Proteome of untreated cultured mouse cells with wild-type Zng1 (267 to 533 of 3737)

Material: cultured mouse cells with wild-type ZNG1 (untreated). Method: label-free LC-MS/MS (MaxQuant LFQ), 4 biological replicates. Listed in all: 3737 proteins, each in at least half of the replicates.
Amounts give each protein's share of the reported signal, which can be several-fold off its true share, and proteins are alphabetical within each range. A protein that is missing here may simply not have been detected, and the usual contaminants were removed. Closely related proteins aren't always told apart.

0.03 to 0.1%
- Aars1 (Alanine--tRNA ligase, cytoplasmic)
- Aco2 (Aconitate hydratase, mitochondrial)
- Acot7 (Cytosolic acyl coenzyme A thioester hydrolase)
- Acsl4 (Long-chain-fatty-acid--CoA ligase 4)
- Actbl2 (Beta-actin-like protein 2)
- Actn4 (Alpha-actinin-4)
- Actr1a (Alpha-centractin)
- Adh5 (Alcohol dehydrogenase class-3)
- Adsl (Adenylosuccinate lyase)
- Adss2 (Adenylosuccinate synthetase isozyme 2)
- Afg2a (ATPase family gene 2 protein homolog A)
- Aimp2 (Aminoacyl tRNA synthase complex-interacting multifunctional protein 2)
- Akap12 (A-kinase anchor protein 12)
- Anp32a (Acidic leucine-rich nuclear phosphoprotein 32 family member A)
- Anp32e (Acidic leucine-rich nuclear phosphoprotein 32 family member E)
- Anxa4 (Annexin A4)
- Ap2b1 (AP-2 complex subunit beta)
- Apex1 (DNA repair nuclease/redox regulator APEX1)
- Aprt (Adenine phosphoribosyltransferase)
- Atox1 (Copper transport protein ATOX1)
- Atp1a1 (Sodium/potassium-transporting ATPase subunit alpha-1)
- Atp5f1c (ATP synthase F(1) complex subunit gamma, mitochondrial)
- Atp5f1d (ATP synthase F(1) complex subunit delta, mitochondrial)
- Atp5mg (ATP synthase F(0) complex subunit g, mitochondrial)
- Atp5pd (ATP synthase peripheral stalk subunit d, mitochondrial)
- Atp5po (ATP synthase peripheral stalk subunit OSCP, mitochondrial)
- Atxn10 (Ataxin-10)
- Bcat1 (Branched-chain-amino-acid aminotransferase, cytosolic)
- Cacybp (Calcyclin-binding protein)
- Cad (Multifunctional protein CAD)
- Cand1 (Cullin-associated NEDD8-dissociated protein 1)
- Capg (Macrophage-capping protein)
- Caprin1 (Caprin-1)
- Cbx3 (Chromobox protein homolog 3)
- Ccna2 (Cyclin-A2)
- Cdc37 (Hsp90 co-chaperone Cdc37)
- Cdc42 (Cell division control protein 42 homolog)
- Cdk1 (Cyclin-dependent kinase 1)
- Cnn3 (Calponin-3)
- Cops5 (COP9 signalosome complex subunit 5)
- Cox4i1 (Cytochrome c oxidase subunit 4 isoform 1, mitochondrial)
- Csnk2a1 (Casein kinase II subunit alpha)
- Cstb (Cystatin-B)
- Ctnna1 (Catenin alpha-1)
- Ctps1 (CTP synthase 1)
- Ctsd (Cathepsin D)
- Cyb5r3 (NADH-cytochrome b5 reductase 3)
- Dars1 (Aspartate--tRNA ligase, cytoplasmic)
- Ddb1 (DNA damage-binding protein 1)
- Ddost (Dolichyl-diphosphooligosaccharide--protein glycosyltransferase 48 kDa subunit)
- Ddx1 (ATP-dependent RNA helicase DDX1)
- Ddx21 (Nucleolar RNA helicase 2)
- Dhfr (Dihydrofolate reductase)
- Dhx9 (ATP-dependent RNA helicase A)
- Dut (Deoxyuridine 5'-triphosphate nucleotidohydrolase)
- Dync1h1 (Cytoplasmic dynein 1 heavy chain 1)
- Eftud2 (116 kDa U5 small nuclear ribonucleoprotein component)
- Ehd1 (EH domain-containing protein 1)
- Eif2s1 (Eukaryotic translation initiation factor 2 subunit 1)
- Eif2s2 (Eukaryotic translation initiation factor 2 subunit 2)
- Eif3b (Eukaryotic translation initiation factor 3 subunit B)
- Eif3c (Eukaryotic translation initiation factor 3 subunit C)
- Eif3d (Eukaryotic translation initiation factor 3 subunit D)
- Eif3e (Eukaryotic translation initiation factor 3 subunit E)
- Eif3f (Eukaryotic translation initiation factor 3 subunit F)
- Eif3g (Eukaryotic translation initiation factor 3 subunit G)
- Eif3h (Eukaryotic translation initiation factor 3 subunit H)
- Eif3i (Eukaryotic translation initiation factor 3 subunit I)
- Eif3k (Eukaryotic translation initiation factor 3 subunit K)
- Eif4a3 (Eukaryotic initiation factor 4A-III)
- Eif4b (Eukaryotic translation initiation factor 4B)
- Eif4g1 (Eukaryotic translation initiation factor 4 gamma 1)
- Eif6 (Eukaryotic translation initiation factor 6)
- Elavl1 (ELAV-like protein 1)
- Eprs1 (Bifunctional glutamate/proline--tRNA ligase)
- Eps8l2 (Epidermal growth factor receptor kinase substrate 8-like protein 2)
- Erh (Enhancer of rudimentary homolog)
- Etf1 (Eukaryotic peptide chain release factor subunit 1)
- Ezr (Ezrin)
- Fkbp4 (Peptidyl-prolyl cis-trans isomerase FKBP4)
- Flnb (Filamin-B)
- Flnc (Filamin-C)
- Ftl1 (Ferritin light chain 1)
- Fus (RNA-binding protein FUS)
- G6pdx (Glucose-6-phosphate 1-dehydrogenase X)
- Gcn1 (Stalled ribosome sensor GCN1)
- Glod4 (Glyoxalase domain-containing protein 4)
- Gm20431 (Predicted gene 20431)
- Gmps (GMP synthase [glutamine-hydrolyzing])
- Gnb2 (Guanine nucleotide-binding protein G(I)/G(S)/G(T) subunit beta-2)
- Golga2 (Golgin subfamily A member 2)
- Got2 (Aspartate aminotransferase, mitochondrial)
- Gsn (Gelsolin)
- Gspt1 (Eukaryotic peptide chain release factor GTP-binding subunit ERF3A)
- H1-1 (Histone H1.1)
- H1-2 (Histone H1.2)
- H3c2/H3c1 (Histone H3.2)
- H4c1 (Histone H4)
- Hdgf (Hepatoma-derived growth factor)
- Hdlbp (Vigilin)
- Hmgb2 (High mobility group protein B2)
- Hmgcs1 (Hydroxymethylglutaryl-CoA synthase, cytoplasmic)
- Hnrnpa0 (Heterogeneous nuclear ribonucleoprotein A0)
- Hnrnpa3 (Heterogeneous nuclear ribonucleoprotein A3)
- Hnrnpl (Heterogeneous nuclear ribonucleoprotein L)
- Hnrnpm (Heterogeneous nuclear ribonucleoprotein M)
- Hspa1b/Hspa1a (Heat shock 70 kDa protein 1B)
- Hsph1 (Heat shock protein 105 kDa)
- Hyou1 (Hypoxia up-regulated protein 1)
- Iap (IgE-binding protein)
- Idh2 (Isocitrate dehydrogenase [NADP], mitochondrial)
- Idh3a (Isocitrate dehydrogenase [NAD] subunit alpha, mitochondrial)
- Ifitm3 (Interferon-induced transmembrane protein 3)
- Ipo7 (Importin-7)
- Iqgap1 (Ras GTPase-activating-like protein IQGAP1)
- Itga3 (Integrin alpha-3)
- Itgb1 (Integrin beta-1)
- Khsrp (Far upstream element-binding protein 2)
- Krt18 (Keratin, type I cytoskeletal 18)
- Lap3 (Cytosol aminopeptidase)
- Ldhb (L-lactate dehydrogenase B chain)
- Lmna (Prelamin-A/C)
- Mapre1 (Microtubule-associated protein RP/EB family member 1)
- Mat2a (S-adenosylmethionine synthase isoform type-2)
- Matr3 (Matrin-3)
- Mcm5 (DNA replication licensing factor MCM5)
- Mcm7 (DNA replication licensing factor MCM7)
- Mdh1 (Malate dehydrogenase, cytoplasmic)
- Mtap (S-methyl-5'-thioadenosine phosphorylase)
- Myh14 (Myosin-14)
- Myl12b/Myl9 (Myosin regulatory light chain 12B)
- Nars1 (Asparagine--tRNA ligase, cytoplasmic)
- Nasp (Nuclear autoantigenic sperm protein)
- Nedd4 (E3 ubiquitin-protein ligase NEDD4)
- Nln (Neurolysin, mitochondrial)
- Nmt1 (Glycylpeptide N-tetradecanoyltransferase 1)
- Nono (Non-POU domain-containing octamer-binding protein)
- Npm3 (Nucleoplasmin-3)
- Nsdhl (Sterol-4-alpha-carboxylate 3-dehydrogenase, decarboxylating)
- Nsun2 (RNA cytosine C(5)-methyltransferase NSUN2)
- Nt5c2 (Cytosolic purine 5'-nucleotidase)
- Nudc (Nuclear migration protein nudC)
- Nup98 (Nuclear pore complex protein Nup98-Nup96)
- Ogdh (2-oxoglutarate dehydrogenase complex component E1)
- Ola1 (Obg-like ATPase 1)
- Otub1 (Ubiquitin thioesterase OTUB1)
- Paics (Bifunctional phosphoribosylaminoimidazole carboxylase/phosphoribosylaminoimidazole succinocarboxamide synthetase)
- Park7 (Parkinson disease protein 7 homolog)
- Pdcd6ip (Programmed cell death 6-interacting protein)
- Pdlim1 (PDZ and LIM domain protein 1)
- Pfkl (ATP-dependent 6-phosphofructokinase, liver type)
- Phb1 (Prohibitin 1)
- Pmpca (Mitochondrial-processing peptidase subunit alpha)
- Ppa1 (Inorganic pyrophosphatase)
- Ppid (Peptidyl-prolyl cis-trans isomerase D)
- Ppp1cb (Serine/threonine-protein phosphatase PP1-beta catalytic subunit)
- Ppp2cb (Serine/threonine-protein phosphatase 2A catalytic subunit beta isoform)
- Prdx5 (Peroxiredoxin-5, mitochondrial)
- Prep (Prolyl endopeptidase)
- Prmt1 (Protein arginine N-methyltransferase 1)
- Prmt5 (Protein arginine N-methyltransferase 5)
- Prom1 (Prominin-1)
- Prpf19 (Pre-mRNA-processing factor 19)
- Prxl2a (Peroxiredoxin-like 2A)
- Psat1 (Phosphoserine aminotransferase)
- Psma1 (Proteasome subunit alpha type-1)
- Psma3 (Proteasome subunit alpha type-3)
- Psma4 (Proteasome subunit alpha type-4)
- Psma6 (Proteasome subunit alpha type-6)
- Psma7 (Proteasome subunit alpha type-7)
- Psmb2 (Proteasome subunit beta type-2)
- Psmb4 (Proteasome subunit beta type-4)
- Psmb5 (Proteasome subunit beta type-5)
- Psmb6 (Proteasome subunit beta type-6)
- Psmc1 (26S proteasome regulatory subunit 4)
- Psmc2 (26S proteasome regulatory subunit 7)
- Psmc3 (26S proteasome regulatory subunit 6A)
- Psmc4 (26S proteasome regulatory subunit 6B)
- Psmc5 (26S proteasome regulatory subunit 8)
- Psmd1 (26S proteasome non-ATPase regulatory subunit 1)
- Psmd13 (26S proteasome non-ATPase regulatory subunit 13)
- Psmd14 (26S proteasome non-ATPase regulatory subunit 14)
- Psmd2 (26S proteasome non-ATPase regulatory subunit 2)
- Psmd3 (26S proteasome non-ATPase regulatory subunit 3)
- Psmd4 (26S proteasome non-ATPase regulatory subunit 4)
- Psmd6 (26S proteasome non-ATPase regulatory subunit 6)
- Psme3 (Proteasome activator complex subunit 3)
- Ptgr1 (Prostaglandin reductase 1)
- Ptrh2 (Peptidyl-tRNA hydrolase 2, mitochondrial)
- Puf60 (Poly(U)-binding-splicing factor PUF60)
- Rab11b (Ras-related protein Rab-11B)
- Rab5c (Ras-related protein Rab-5C)
- Rab7a (Ras-related protein Rab-7a)
- Rac1/Rac2 (Ras-related C3 botulinum toxin substrate 1)
- Rad23b (UV excision repair protein RAD23 homolog B)
- Ranbp1 (Ran-specific GTPase-activating protein)
- Rangap1 (Ran GTPase-activating protein 1)
- Rars1 (Arginine--tRNA ligase, cytoplasmic)
- Rbbp4 (Histone-binding protein RBBP4)
- Rhoa (Transforming protein RhoA)
- Rnh1 (Ribonuclease inhibitor)
- Rpl22l1 (Ribosomal protein eL22-like 1)
- Rpl28 (Large ribosomal subunit protein eL28)
- Rpl29 (Large ribosomal subunit protein eL29)
- Rpl37a (Large ribosomal subunit protein eL43)
- Rpl38 (Large ribosomal subunit protein eL38)
- Rpn1 (Dolichyl-diphosphooligosaccharide--protein glycosyltransferase subunit 1)
- Rps29 (Small ribosomal subunit protein uS14)
- Rtcb (RNA-splicing ligase RtcB homolog)
- Rtn3 (Reticulon-3)
- Rtn4 (Reticulon-4)
- Ruvbl1 (RuvB-like 1)
- Sars1 (Serine--tRNA ligase, cytoplasmic)
- Sdha (Succinate dehydrogenase [ubiquinone] flavoprotein subunit, mitochondrial)
- Sec13 (Protein SEC13 homolog)
- Septin2 (Septin-2)
- Serpinb9b (R86)
- Shmt1 (Serine hydroxymethyltransferase, cytosolic)
- Shmt2 (Serine hydroxymethyltransferase, mitochondrial)
- Slc38a2 (Sodium-coupled neutral amino acid symporter 2)
- Snrpd1 (Small nuclear ribonucleoprotein Sm D1)
- Snrpd2 (Small nuclear ribonucleoprotein Sm D2)
- Snrpd3 (Small nuclear ribonucleoprotein Sm D3)
- Snrpe (Small nuclear ribonucleoprotein E)
- Srsf1 (Serine/arginine-rich splicing factor 1)
- Srsf3 (Serine/arginine-rich splicing factor 3)
- Srsf5 (Serine/arginine-rich splicing factor 5)
- Srsf7 (Serine/arginine-rich splicing factor 7)
- Ssb (Lupus La protein homolog)
- St13 (Hsc70-interacting protein)
- Sub1 (Activated RNA polymerase II transcriptional coactivator p15)
- Sumo2 (Small ubiquitin-related modifier 2)
- Taldo1 (Transaldolase)
- Tardbp (TAR DNA-binding protein 43)
- Tars1 (Threonine--tRNA ligase 1, cytoplasmic)
- Tfrc (Transferrin receptor protein 1)
- Tln1 (Talin-1)
- Tmpo (Lamina-associated polypeptide 2, isoforms alpha/zeta)
- Tnpo1 (Transportin-1)
- Tomm40 (Mitochondrial import receptor subunit TOM40 homolog)
- Tpd52 (Tumor protein D52)
- Tpd52l2 (Tumor protein D54)
- Trim28 (Transcription intermediary factor 1-beta)
- Tuba4a (Tubulin alpha-4A chain)
- Tubb6 (Tubulin beta-6 chain)
- Tufm (Elongation factor Tu, mitochondrial)
- Txndc5 (Thioredoxin domain-containing protein 5)
- U2af1/U2af1l4 (Splicing factor U2AF 35 kDa subunit)
- U2af2 (Splicing factor U2AF 65 kDa subunit)
- Ubap2 (Ubiquitin-associated protein 2)
- Ube2d3 (Ubiquitin-conjugating enzyme E2 D3)
- Ube2l3 (Ubiquitin-conjugating enzyme E2 L3)
- Ube2n (Ubiquitin-conjugating enzyme E2 N)
- Uchl5 (Ubiquitin carboxyl-terminal hydrolase isozyme L5)
- Umps (Uridine 5'-monophosphate synthase)
- Uqcrc1 (Cytochrome b-c1 complex subunit 1, mitochondrial)
- Vars1 (Valine--tRNA ligase)
- Vat1 (Synaptic vesicle membrane protein VAT-1 homolog)
- Vdac2 (Non-selective voltage-gated ion channel VDAC2)
- Vdac3 (Non-selective voltage-gated ion channel VDAC3)
- Wars1 (Tryptophan--tRNA ligase, cytoplasmic)
- Wdr1 (WD repeat-containing protein 1)
- Xpo1 (Exportin-1)
- Ybx3 (Y-box-binding protein 3)
- Ywhag (14-3-3 protein gamma)
- Ywhah (14-3-3 protein eta)
- Znf48 (Zinc finger protein 48)